Title: Bos taurus Small ribosomal subunit protein uS3 (RPS3) [Q3T169]

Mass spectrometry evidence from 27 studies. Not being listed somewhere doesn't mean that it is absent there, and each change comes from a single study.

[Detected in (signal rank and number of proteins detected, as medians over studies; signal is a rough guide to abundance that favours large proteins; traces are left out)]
- granulosa cells [no. 59 of 4100 (1 study)]
- MDBK cells [no. 110 of 3100 (1 study)]
- blastocyst [no. 93 of 2200 (2 studies, 82 to 100)]
- MDBK cells (Bos taurus with Caprine alphaherpesvirus 1) [no. 120 of 3100 (1 study)]
- cumulus cells [no. 110 of 2100 (1 study)]
- anterior pituitary [no. 150 of 3800 (1 study)]
- endometrial epithelial cells [no. 140 of 1700 (1 study)]
- rumen epithelium [no. 200 of 3000 (1 study)]
- testis [no. 280 of 4400 (1 study)]
- corpus luteum [no. 190 of 1700 (1 study)]
- arcuate nucleus [no. 330 of 4300 (1 study)]
- kidney [no. 390 of 5200 (1 study)]
- submandibular gland [no. 300 of 3100 (1 study)]
- milk somatic cells [no. 360 of 1500 (1 study)]
- liver [no. 270 of 720 (1 study)]
- embryo [no. 420 of 1700 (1 study)]
- 8-12 cell embryo [no. 480 of 1600 (1 study)]
- 4-6 cell embryo [no. 580 of 1600 (1 study)]
- oocytes [no. 530 of 840 (1 study)]
- cerebral cortex [no. 760 of 1200 (1 study)]

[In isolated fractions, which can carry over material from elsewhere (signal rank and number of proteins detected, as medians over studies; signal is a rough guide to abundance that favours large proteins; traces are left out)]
- uterine fluid, extracellular vesicles [no. 160 of 1600 (2 studies, 84 to 230)]
- BL20 cells, extracellular vesicles (Bos taurus with Theileria annulata) [no. 110 of 810 (1 study)]
- lens cortex, insoluble fraction [no. 200 of 1200 (1 study)]
- bone, guanidine HCl extract [no. 160 of 620 (1 study)]
- liver, membranes [no. 260 of 1000 (1 study)]
- oviduct, decellularized extracellular matrix [no. 580 of 2500 (1 study)]
- heart, mitochondria [no. 920 of 3500 (1 study)]

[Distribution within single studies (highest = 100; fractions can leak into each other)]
- blastocyst 100, 8-12 cell embryo 24, 4-6 cell embryo 21

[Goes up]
- blastocyst vs 8-12 cell stage — pools of 4 in vivo-developed embryos from Holstein donor cows — 2.1x (n=4)

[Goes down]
- estrous cycle day 8-12 vs day 5-7 — corpus luteum of German Fleckvieh dairy cows — 1.9x (n=8)
- conventional differentiation medium vs undifferentiated myoblasts in myoblast medium — primary bovine myoblast lines derived from skeletal muscle and expanded in culture — 2x (n=2)

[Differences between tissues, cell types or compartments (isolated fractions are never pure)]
- outer cortex region 1 vs outer cortex region 2 — insoluble fraction of lens cortex fiber cells from bovine lenses — 2.7x higher (n=4)
- outer cortex region 1 vs outer cortex region 2 — soluble fraction of lens cortex fiber cells from bovine lenses — 3.2x higher (n=4)
- outer cortex region 2 vs inner cortex — insoluble fraction of lens cortex fiber cells from bovine lenses — 2.2x higher (n=4)